== Chlorocebus sabaeus LSM12 (LSM12 homolog) ==

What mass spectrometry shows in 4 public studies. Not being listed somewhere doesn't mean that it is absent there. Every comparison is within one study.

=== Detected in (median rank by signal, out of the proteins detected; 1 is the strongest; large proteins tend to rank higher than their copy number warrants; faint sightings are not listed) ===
COS-7 cells: #1100 of 7900 (1 study)
Vero E6 cells: #1100 of 5100 (2 studies, 950 to 1300)
Vero E6 cells (Chlorocebus sabaeus with Severe acute respiratory syndrome coronavirus 2): #1100 of 4400 (3 studies, 1100 to 2000)